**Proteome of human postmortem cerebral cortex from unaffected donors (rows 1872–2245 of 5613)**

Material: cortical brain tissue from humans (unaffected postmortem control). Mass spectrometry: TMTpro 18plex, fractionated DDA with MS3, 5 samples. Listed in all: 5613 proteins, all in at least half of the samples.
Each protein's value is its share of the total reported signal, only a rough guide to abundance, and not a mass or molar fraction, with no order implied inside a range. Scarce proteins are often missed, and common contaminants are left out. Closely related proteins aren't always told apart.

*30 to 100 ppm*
gene	protein_id	protein_name
AASDHPPT	Q9NRN7	L-aminoadipate-semialdehyde dehydrogenase-phosphopantetheinyl transferase
ABCF1	Q8NE71	ATP-binding cassette sub-family F member 1
ACADS	P16219	Short-chain specific acyl-CoA dehydrogenase, mitochondrial
ACSF2	Q96CM8	Medium-chain acyl-CoA ligase ACSF2, mitochondrial
ACSL1	P33121	Long-chain-fatty-acid--CoA ligase 1
ACTR10	Q9NZ32	Actin-related protein 10
ACYP1	P07311	Acylphosphatase-1
ADAM10	O14672	Disintegrin and metalloproteinase domain-containing protein 10
ADK	P55263	Adenosine kinase
ADRM1	Q16186	Proteasomal ubiquitin receptor ADRM1
AIMP2	Q13155	Aminoacyl tRNA synthase complex-interacting multifunctional protein 2
AKT3	Q9Y243	RAC-gamma serine/threonine-protein kinase
ANXA3	P12429	Annexin A3
ANXA4	P09525	Annexin A4
AP3S1	Q92572	AP-3 complex subunit sigma-1
APBA2	Q99767	Amyloid-beta A4 precursor protein-binding family A member 2
APEX1	P27695	DNA repair nuclease/redox regulator APEX1
APPL2	Q8NEU8	DCC-interacting protein 13-beta
APRT	P07741	Adenine phosphoribosyltransferase
ARC	Q7LC44	Activity-regulated cytoskeleton-associated protein
ARF4	P18085	ADP-ribosylation factor 4
ARF6	P62330	ADP-ribosylation factor 6
ARHGAP5	Q13017	Rho GTPase-activating protein 5
ARHGEF12	Q9NZN5	Rho guanine nucleotide exchange factor 12
ARMC1	Q9NVT9	Armadillo repeat-containing protein 1
ARMC10	Q8N2F6	Armadillo repeat-containing protein 10
ARMT1	Q9H993	Damage-control phosphatase ARMT1
ASAP2	O43150	Arf-GAP with SH3 domain, ANK repeat and PH domain-containing protein 2
ASMTL	O95671	Probable bifunctional dTTP/UTP pyrophosphatase/methyltransferase protein
ASPA	P45381	Aspartoacylase
ASTN1	O14525	Astrotactin-1
ATAD1	Q8NBU5	Outer mitochondrial transmembrane helix translocase
ATCAY	Q86WG3	Caytaxin
ATOX1	O00244	Copper transport protein ATOX1
ATP13A1	Q9HD20	Endoplasmic reticulum transmembrane helix translocase
ATP2C1	P98194	Calcium-transporting ATPase type 2C member 1
ATP5MK	Q96IX5	ATP synthase F(0) complex subunit k, mitochondrial
ATP6V1G1	O75348	V-type proton ATPase subunit G 1
ATPAF1	Q5TC12	ATP synthase mitochondrial F1 complex assembly factor 1
ATXN10	Q9UBB4	Ataxin-10
ATXN2L	Q8WWM7	Ataxin-2-like protein
BANF1	O75531	Barrier-to-autointegration factor
BAZ1B	Q9UIG0	Tyrosine-protein kinase BAZ1B
BCAS3	Q9H6U6	BCAS3 microtubule associated cell migration factor
BCKDHA	P12694	2-oxoisovalerate dehydrogenase subunit alpha, mitochondrial
BCKDHB	P21953	2-oxoisovalerate dehydrogenase subunit beta, mitochondrial
BCLAF1	Q9NYF8	Bcl-2-associated transcription factor 1
BDH2	Q9BUT1	Dehydrogenase/reductase SDR family member 6
BLMH	Q13867	Bleomycin hydrolase
BLVRA	P53004	Biliverdin reductase A
BROX	Q5VW32	BRO1 domain-containing protein BROX
C2CD2L	O14523	Phospholipid transfer protein C2CD2L
C2CD4C	Q8TF44	C2 calcium-dependent domain-containing protein 4C
C2CD5	Q86YS7	C2 domain-containing protein 5
C4BPA	P04003	C4b-binding protein alpha chain
CACNA2D2	Q9NY47	Voltage-dependent calcium channel subunit alpha-2/delta-2
CADPS2	Q86UW7	Calcium-dependent secretion activator 2
CALCOCO1	Q9P1Z2	Calcium-binding and coiled-coil domain-containing protein 1
CAMSAP1	Q5T5Y3	Calmodulin-regulated spectrin-associated protein 1
CAPG	P40121	Macrophage-capping protein
CAV1	Q03135	Caveolin-1
CBR3	O75828	Carbonyl reductase [NADPH] 3
CBX3	Q13185	Chromobox protein homolog 3
CCDC124	Q96CT7	Coiled-coil domain-containing protein 124
CCDC91	Q7Z6B0	Coiled-coil domain-containing protein 91
CCNY	Q8ND76	Cyclin-Y
CD200	P41217	OX-2 membrane glycoprotein
CDC42EP4	Q9H3Q1	Cdc42 effector protein 4
CFB	P00751	Complement factor B
CHMP1A	Q9HD42	Charged multivesicular body protein 1a
CHMP5	Q9NZZ3	Charged multivesicular body protein 5
CHMP6	Q96FZ7	Charged multivesicular body protein 6
CIAPIN1	Q6FI81	Anamorsin
CIRBP	Q14011	Cold-inducible RNA-binding protein
CLEC16A	Q2KHT3	Protein CLEC16A
CLINT1	Q14677	Clathrin interactor 1
CLPB	Q9H078	Mitochondrial disaggregase
CNKSR2	Q8WXI2	Connector enhancer of kinase suppressor of ras 2
COA3	Q9Y2R0	Cytochrome c oxidase assembly factor 3 homolog, mitochondrial
COA6	Q5JTJ3	Cytochrome c oxidase assembly factor 6 homolog
COPE	O14579	Coatomer subunit epsilon
CORO1B	Q9BR76	Coronin-1B
COX6A1	P12074	Cytochrome c oxidase subunit 6A1, mitochondrial
CPEB3	Q8NE35	Cytoplasmic polyadenylation element-binding protein 3
CPNE4	Q96A23	Copine-4
CRABP1	P29762	Cellular retinoic acid-binding protein 1
CRTAC1	Q9NQ79	Cartilage acidic protein 1
CRYZL1	O95825	Quinone oxidoreductase-like protein 1
CSNK2A2	P19784	Casein kinase II subunit alpha'
CSNK2B	P67870	Casein kinase II subunit beta
CSPG5	O95196	Chondroitin sulfate proteoglycan 5
CTNNA3	Q9UI47	Catenin alpha-3
CUTA	O60888	Protein CutA
CYRIA	Q9H0Q0	CYFIP-related Rac1 interactor A
DAG1	Q14118	Dystroglycan 1
DDAH2	O95865	Putative hydrolase DDAH2
DDOST	P39656	Dolichyl-diphosphooligosaccharide--protein glycosyltransferase 48 kDa subunit
DEFA3/DEFA1	P59666	Neutrophil defensin 3
DENR	O43583	Density-regulated protein
DHX15	O43143	ATP-dependent RNA helicase DHX15
DIABLO	Q9NR28	Diablo IAP-binding mitochondrial protein
DIP2B	Q9P265	Disco-interacting protein 2 homolog B
DIP2C	Q9Y2E4	Disco-interacting protein 2 homolog C
DNAJA4	Q8WW22	DnaJ homolog subfamily A member 4
DNAJB2	P25686	DnaJ homolog subfamily B member 2
DNAJC7	Q99615	DnaJ homolog subfamily C member 7
DOCK9	Q9BZ29	Dedicator of cytokinesis protein 9
DTNA	Q9Y4J8	Dystrobrevin alpha
ECI2	O75521	Enoyl-CoA delta isomerase 2
ECPAS	Q5VYK3	Proteasome adapter and scaffold protein ECM29
EEF1E1	O43324	Eukaryotic translation elongation factor 1 epsilon-1
EFR3B	Q9Y2G0	Protein EFR3 homolog B
EIF1	P41567	Eukaryotic translation initiation factor 1
EIF3E	P60228	Eukaryotic translation initiation factor 3 subunit E
EIF3I	Q13347	Eukaryotic translation initiation factor 3 subunit I
EIF4E	P06730	Eukaryotic translation initiation factor 4E
ELOC	Q15369	Elongin-C
EMC1	Q8N766	ER membrane protein complex subunit 1
ENAH	Q8N8S7	Protein enabled homolog
EPB41	P11171	Protein 4.1
EPHB2	P29323	Ephrin type-B receptor 2
EPS15	P42566	Epidermal growth factor receptor substrate 15
ERC1	Q8IUD2	ELKS/Rab6-interacting/CAST family member 1
ERI3	O43414	ERI1 exoribonuclease 3
ERO1A	Q96HE7	ERO1-like protein alpha
EVL	Q9UI08	Ena/VASP-like protein
EXOC8	Q8IYI6	Exocyst complex component 8
F3	P13726	Tissue factor
FAM136A	Q96C01	Protein FAM136A
FAM171B	Q6P995	Protein FAM171B
FBXL16	Q8N461	F-box/LRR-repeat protein 16
FGF12	P61328	Fibroblast growth factor 12
FIBP	O43427	Acidic fibroblast growth factor intracellular-binding protein
FKBP15	Q5T1M5	FK506-binding protein 15
FMR1	Q06787	Fragile X messenger ribonucleoprotein 1
FXYD6	Q9H0Q3	FXYD domain-containing ion transport regulator 6
GAD1	Q99259	Glutamate decarboxylase 1
GAPVD1	Q14C86	GTPase-activating protein and VPS9 domain-containing protein 1
GCDH	Q92947	Glutaryl-CoA dehydrogenase, mitochondrial
GFM1	Q96RP9	Elongation factor G, mitochondrial
GGH	Q92820	Gamma-glutamyl hydrolase
GLIPR2	Q9H4G4	Golgi-associated plant pathogenesis-related protein 1
GOLGA3	Q08378	Golgin subfamily A member 3
GPSM1	Q86YR5	G-protein-signaling modulator 1
GRIA1	P42261	Glutamate receptor 1
GSK3A	P49840	Glycogen synthase kinase-3 alpha
GSTK1	Q9Y2Q3	Glutathione S-transferase kappa 1
GSTT1	P30711	Glutathione S-transferase theta-1
GTF2I	P78347	General transcription factor II-I
GYG1	P46976	Glycogenin-1
H1-10	Q92522	Histone H1.10
H2AZ2/H2AZ1	Q71UI9	Histone H2A.V
HIP1	O00291	Huntingtin-interacting protein 1
HMGA1	P17096	High mobility group protein HMG-I/HMG-Y
HMGN3	Q15651	High mobility group nucleosome-binding domain-containing protein 3
HNRNPH2	P55795	Heterogeneous nuclear ribonucleoprotein H2
HNRNPH3	P31942	Heterogeneous nuclear ribonucleoprotein H3
HOOK3	Q86VS8	Protein Hook homolog 3
HPCA	P84074	Neuron-specific calcium-binding protein hippocalcin
IAH1	Q2TAA2	Isoamyl acetate-hydrolyzing esterase 1 homolog
IDI1	Q13907	Isopentenyl-diphosphate Delta-isomerase 1
IGHV3-7/IGHV3-21/IGHV3-48/…	P01780	Immunoglobulin heavy variable 3-7
ILK	Q13418	Scaffold protein ILK
ILVBL	A1L0T0	2-hydroxyacyl-CoA lyase 2
IMPDH2	P12268	Inosine-5'-monophosphate dehydrogenase 2
IPO9	Q96P70	Importin-9
ITIH4	Q14624	Inter-alpha-trypsin inhibitor heavy chain H4
JAM3	Q9BX67	Junctional adhesion molecule C
KALRN	O60229	Kalirin
KCTD12	Q96CX2	BTB/POZ domain-containing protein KCTD12
KIAA1549L	Q6ZVL6	UPF0606 protein KIAA1549L
KIF21B	O75037	Kinesin-like protein KIF21B
KRAS	P01116	GTPase KRas
LARS2	Q15031	Leucine--tRNA ligase, mitochondrial
LCP1	P13796	Plastin-2
LGALS3	P17931	Galectin-3
LGALS3BP	Q08380	Galectin-3-binding protein
LMOD1	P29536	Leiomodin-1
LNPK	Q9C0E8	Endoplasmic reticulum junction formation protein lunapark
LRSAM1	Q6UWE0	E3 ubiquitin-protein ligase LRSAM1
LSM2	Q9Y333	U6 snRNA-associated Sm-like protein LSm2
LZIC	Q8WZA0	Protein LZIC
MAT2B	Q9NZL9	Methionine adenosyltransferase 2 subunit beta
MBLAC2	Q68D91	Acyl-coenzyme A thioesterase MBLAC2
MECR	Q9BV79	Enoyl-[acyl-carrier-protein] reductase, mitochondrial
METAP2	P50579	Methionine aminopeptidase 2
MICOS13	Q5XKP0	MICOS complex subunit MIC13
MOB4	Q9Y3A3	MOB-like protein phocein
MPC2	O95563	Mitochondrial pyruvate carrier 2
MROH1	Q8NDA8	Maestro heat-like repeat-containing protein family member 1
MTARC2	Q969Z3	Mitochondrial amidoxime reducing component 2
MTMR1	Q13613	Phosphatidylinositol-3-phosphate phosphatase MTMR1
MTMR12	Q9C0I1	Myotubularin-related protein 12
MTOR	P42345	Serine/threonine-protein kinase mTOR
MTSS2	Q765P7	Protein MTSS 2
MTX3	Q5HYI7	Metaxin-3
MYCBP2	O75592	E3 ubiquitin-protein ligase MYCBP2
NAE1	Q13564	NEDD8-activating enzyme E1 regulatory subunit
NAGK	Q9UJ70	N-acetyl-D-glucosamine kinase
NCK2	O43639	Cytoplasmic protein NCK2
NDEL1	Q9GZM8	Nuclear distribution protein nudE-like 1
NDUFV3	P56181	NADH dehydrogenase [ubiquinone] flavoprotein 3, mitochondrial
NEO1	Q92859	Neogenin
NES	P48681	Nestin
NFU1	Q9UMS0	NFU1 iron-sulfur cluster scaffold homolog, mitochondrial
NID2	Q14112	Nidogen-2
NIT1	Q86X76	Deaminated glutathione amidase
NPTX2	P47972	Neuronal pentraxin-2
NRGN	Q92686	Neurogranin
NT5E	P21589	5'-nucleotidase
NUDT5	Q9UKK9	ADP-sugar pyrophosphatase
NUMA1	Q14980	Nuclear mitotic apparatus protein 1
OSBPL8	Q9BZF1	Oxysterol-binding protein-related protein 8
OSTF1	Q92882	Osteoclast-stimulating factor 1
PBXIP1	Q96AQ6	Pre-B-cell leukemia transcription factor-interacting protein 1
PCP4L1	A6NKN8	Purkinje cell protein 4-like protein 1
PDCD10	Q9BUL8	Programmed cell death protein 10
PDE1A	P54750	Dual specificity calcium/calmodulin-dependent 3',5'-cyclic nucleotide phosphodiesterase 1A
PDK2	Q15119	[Pyruvate dehydrogenase (acetyl-transferring)] kinase isozyme 2, mitochondrial
PDLIM4	P50479	PDZ and LIM domain protein 4
PDPK1/PDPK2P	O15530	3-phosphoinositide-dependent protein kinase 1
PFDN5	Q99471	Prefoldin subunit 5
PFKFB2	O60825	6-phosphofructo-2-kinase/fructose-2,6-bisphosphatase 2
PGAP1	Q75T13	GPI inositol-deacylase
PGM3	O95394	Phosphoacetylglucosamine mutase
PGP	A6NDG6	Glycerol-3-phosphate phosphatase
PICK1	Q9NRD5	PRKCA-binding protein
PIK3R1	P27986	Phosphatidylinositol 3-kinase regulatory subunit alpha
PITPNC1	Q9UKF7	Cytoplasmic phosphatidylinositol transfer protein 1
PKP4	Q99569	Plakophilin-4
PLCD3	Q8N3E9	1-phosphatidylinositol 4,5-bisphosphate phosphodiesterase delta-3
PLG	P00747	Plasminogen
PLIN4	Q96Q06	Perilipin-4
PLPPR4	Q7Z2D5	Phospholipid phosphatase-related protein type 4
PNPO	Q9NVS9	Pyridoxine-5'-phosphate oxidase
PON2	Q15165	Serum paraoxonase/arylesterase 2
PPIH	O43447	Peptidyl-prolyl cis-trans isomerase H
PPM1B	O75688	Protein phosphatase 1B
PPM1E	Q8WY54	Protein phosphatase 1E
PPM1F	P49593	Protein phosphatase 1F
PPP6C	O00743	Serine/threonine-protein phosphatase 6 catalytic subunit
PRKCD	Q05655	Protein kinase C delta type
PRMT5	O14744	Protein arginine N-methyltransferase 5
PRPS2	P11908	Ribose-phosphate pyrophosphokinase 2
PRPSAP1	Q14558	Phosphoribosyl pyrophosphate synthase-associated protein 1
PRUNE2	Q8WUY3	Protein prune homolog 2
PSD	A5PKW4	PH and SEC7 domain-containing protein 1
PSMB3	P49720	Proteasome subunit beta type-3
PSMB4	P28070	Proteasome subunit beta type-4
PSMB5	P28074	Proteasome subunit beta type-5
PSMB6	P28072	Proteasome subunit beta type-6
PSMD10	O75832	26S proteasome non-ATPase regulatory subunit 10
PTGR2	Q8N8N7	Prostaglandin reductase 2
PTGR3	Q8N4Q0	Prostaglandin reductase 3
PTK2	Q05397	Focal adhesion kinase 1
PTN	P21246	Pleiotrophin
PTPRA	P18433	Receptor-type tyrosine-protein phosphatase alpha
RAB22A	Q9UL26	Ras-related protein Rab-22A
RAB39B	Q96DA2	Ras-related protein Rab-39B
RAB8A	P61006	Ras-related protein Rab-8A
RABGGTA	Q92696	Geranylgeranyl transferase type-2 subunit alpha
RAE1	P78406	mRNA export factor RAE1
RAPGEF4	Q8WZA2	Rap guanine nucleotide exchange factor 4
RAPH1	Q70E73	Ras-associated and pleckstrin homology domains-containing protein 1
RBBP7	Q16576	Histone-binding protein RBBP7
RBM14	Q96PK6	RNA-binding protein 14
RBX1	P62877	E3 ubiquitin-protein ligase RBX1
REEP2	Q9BRK0	Receptor expression-enhancing protein 2
REPS1	Q96D71	RalBP1-associated Eps domain-containing protein 1
RGN	Q15493	Regucalcin
RHOG	P84095	Rho-related GTP-binding protein RhoG
ROCK1	Q13464	Rho-associated protein kinase 1
ROGDI	Q9GZN7	Protein rogdi homolog
RPL19	P84098	Large ribosomal subunit protein eL19
RPL22	P35268	Large ribosomal subunit protein eL22
RPL27	P61353	Large ribosomal subunit protein eL27
RPL36	Q9Y3U8	Large ribosomal subunit protein eL36
RPL36A	P83881	Large ribosomal subunit protein eL42
RPL37	P61927	Large ribosomal subunit protein eL37
RPL38	P63173	Large ribosomal subunit protein eL38
RPN2	P04844	Dolichyl-diphosphooligosaccharide--protein glycosyltransferase subunit 2
RPS6KA2	Q15349	Ribosomal protein S6 kinase alpha-2
RSU1	Q15404	Ras suppressor protein 1
S100A11	P31949	Protein S100-A11
SAE1	Q9UBE0	SUMO-activating enzyme subunit 1
SCAMP3	O14828	Secretory carrier-associated membrane protein 3
SCARB2	Q14108	Lysosome membrane protein 2
SCFD1	Q8WVM8	Sec1 family domain-containing protein 1
SDCBP	O00560	Syntenin-1
SEC13	P55735	Protein SEC13 homolog
SERPINA3	P01011	Alpha-1-antichymotrypsin
SERPINB9	P50453	Serpin B9
SERPINE2	P07093	Glia-derived nexin
SERPINH1	P50454	Serpin H1
SF3A1	Q15459	Splicing factor 3A subunit 1
SH3GLB1	Q9Y371	Endophilin-B1
SHC3	Q92529	SHC-transforming protein 3
SIPA1L1	O43166	Signal-induced proliferation-associated 1-like protein 1
SKIC3	Q6PGP7	Superkiller complex protein 3
SKIC8	Q9GZS3	Superkiller complex protein 8
SLC25A1	P53007	Tricarboxylate transport protein, mitochondrial
SLC25A25	Q6KCM7	Mitochondrial adenyl nucleotide antiporter SLC25A25
SLC25A46	Q96AG3	Mitochondrial outer membrane protein SLC25A46
SLC27A4	Q6P1M0	Long-chain fatty acid transport protein 4
SLC30A9	Q6PML9	Proton-coupled zinc antiporter SLC30A9, mitochondrial
SLC39A10	Q9ULF5	Zinc transporter ZIP10
SLC9A1	P19634	Sodium/hydrogen exchanger 1
SNPH	O15079	Syntaphilin
SNTB1	Q13884	Beta-1-syntrophin
SNX12	Q9UMY4	Sorting nexin-12
SPECC1	Q5M775	Cytospin-B
SRP54	P61011	Signal recognition particle subunit SRP54
SRPK2	P78362	SRSF protein kinase 2
STAT1	P42224	Signal transducer and activator of transcription 1-alpha/beta
STK24	Q9Y6E0	Serine/threonine-protein kinase 24
STK32C	Q86UX6	Serine/threonine-protein kinase 32C
STUB1	Q9UNE7	E3 ubiquitin-protein ligase CHIP
STX4	Q12846	Syntaxin-4
SUB1	P53999	Activated RNA polymerase II transcriptional coactivator p15
SUMO2	P61956	Small ubiquitin-related modifier 2
SVIP	Q8NHG7	Small VCP/p97-interacting protein
SYNPR	Q8TBG9	Synaptoporin
SYNRG	Q9UMZ2	Synergin gamma
TACC1	O75410	Transforming acidic coiled-coil-containing protein 1
TARDBP	Q13148	TAR DNA-binding protein 43
TBC1D10B	Q4KMP7	TBC1 domain family member 10B
TCOF1	Q13428	Treacle protein
THRAP3	Q9Y2W1	Thyroid hormone receptor-associated protein 3
TIAM2	Q8IVF5	Rho guanine nucleotide exchange factor TIAM2
TMED2	Q15363	Transmembrane emp24 domain-containing protein 2
TMED9	Q9BVK6	Transmembrane emp24 domain-containing protein 9
TMEM126A	Q9H061	Transmembrane protein 126A
TMOD1	P28289	Tropomodulin-1
TMT1A	Q9H8H3	Thiol S-methyltransferase TMT1A
TNIK	Q9UKE5	TRAF2 and NCK-interacting protein kinase
TNKS1BP1	Q9C0C2	182 kDa tankyrase-1-binding protein
TOM1	O60784	Target of Myb1 membrane trafficking protein
TOMM20	Q15388	Mitochondrial import receptor subunit TOM20 homolog
TOMM5	Q8N4H5	Mitochondrial import receptor subunit TOM5 homolog
TPR	P12270	Nucleoprotein TPR
TRAPPC11	Q7Z392	Trafficking protein particle complex subunit 11
TRAPPC9	Q96Q05	Trafficking protein particle complex subunit 9
TRIM32	Q13049	E3 ubiquitin-protein ligase TRIM32
TRMT10C	Q7L0Y3	tRNA methyltransferase 10 homolog C
TRNT1	Q96Q11	CCA tRNA nucleotidyltransferase 1, mitochondrial
TSC22D1	Q15714	TSC22 domain family protein 1
TSNAX	Q99598	Translin-associated protein X
TSPAN7	P41732	Tetraspanin-7
TTC9B	Q8N6N2	Tetratricopeptide repeat protein 9B
TTYH1	Q9H313	Protein tweety homolog 1
U2AF2	P26368	Splicing factor U2AF 65 kDa subunit
UBA2	Q9UBT2	SUMO-activating enzyme subunit 2
UBE2D3	P61077	Ubiquitin-conjugating enzyme E2 D3
UBE2I	P63279	SUMO-conjugating enzyme UBC9
UBE3A	Q05086	Ubiquitin-protein ligase E3A
UBLCP1	Q8WVY7	Ubiquitin-like domain-containing CTD phosphatase 1
UBQLN2	Q9UHD9	Ubiquilin-2
UCHL3	P15374	Ubiquitin carboxyl-terminal hydrolase isozyme L3
UFC1	Q9Y3C8	Ubiquitin-fold modifier-conjugating enzyme 1
UFM1	P61960	Ubiquitin-fold modifier 1
UQCR11	O14957	Cytochrome b-c1 complex subunit 10
VPS11	Q9H270	Vacuolar protein sorting-associated protein 11 homolog
VPS16	Q9H269	Vacuolar protein sorting-associated protein 16 homolog
VTN	P04004	Vitronectin
WASF3	Q9UPY6	Actin-binding protein WASF3
WASHC2A	Q641Q2	WASH complex subunit 2A
WASL	O00401	Actin nucleation-promoting factor WASL
WDR13	Q9H1Z4	WD repeat-containing protein 13
WDR82	Q6UXN9	WD repeat-containing protein 82
WFS1	O76024	Wolframin
WIPI2	Q9Y4P8	WD repeat domain phosphoinositide-interacting protein 2
XPOT	O43592	Exportin-T
ZNF407/ZNF697/ZNF630/…	Q9C0G0	Zinc finger protein 407
ZYX	Q15942	Zyxin